Title: ZMO1816 Nif-specific regulatory protein, Zymomonas mobilis

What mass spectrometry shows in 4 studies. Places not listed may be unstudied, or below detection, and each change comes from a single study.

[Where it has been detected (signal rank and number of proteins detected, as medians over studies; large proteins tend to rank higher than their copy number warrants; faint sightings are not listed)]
- cultured cells  no. 700 of 1500 (4 studies, 210 to 830)

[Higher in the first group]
- minimal vs rich medium, anaerobic, growth phase [Zymomonas mobilis ZM4 cells grown in minimal medium with glucose vs Zymomonas mobilis ZM4 cells grown in rich medium with glucose]: quantified only in MMG anaerobic growth (n=3)
- minimal vs rich medium, anaerobic, stationary phase [Zymomonas mobilis ZM4 cells grown in minimal medium with glucose vs Zymomonas mobilis ZM4 cells grown in rich medium with glucose]: quantified only in MMG anaerobic stationary (n=3)
- ammonium-limited shift to N2 fixation (1 h) vs ammonium-replete control at 1 h [anaerobic minimal-medium cultures of Zymomonas mobilis ZM4 grown on glucose]: 2× (n=2)
- ammonium-limited shift to N2 fixation (2 h) vs ammonium-replete control at 2 h [anaerobic minimal-medium cultures of Zymomonas mobilis ZM4 grown on glucose]: 2.6× (n=2)

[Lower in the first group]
- oxygen exposure for 60 min vs anaerobic time zero [Zymomonas mobilis ZM4 cultures in minimal glucose medium]: 1.9× (n=3)
- oxygen exposure for 120 min vs anaerobic time zero [Zymomonas mobilis ZM4 cultures in minimal glucose medium]: 2.8× (n=3)
- 15 mM NH4Cl added for 120 min vs N2-fixing control without ammonium [anaerobic minimal-medium cultures of Zymomonas mobilis ZM4 grown on glucose]: 1.5× (n=2)
- 25% hydrolysate vs minimal medium [Zymomonas mobilis ZM4 cultures grown anaerobically]: 2.4× (n=3)
- 50% hydrolysate vs minimal medium [Zymomonas mobilis ZM4 cultures grown anaerobically]: 4.1× (n=3)
- 100% hydrolysate vs minimal medium [Zymomonas mobilis ZM4 cultures grown anaerobically]: 6× (n=3)
- 0.1 M isobutanol vs untreated minimal medium [Zymomonas mobilis ZM4 cultures grown anaerobically]: 1.5× (n=4)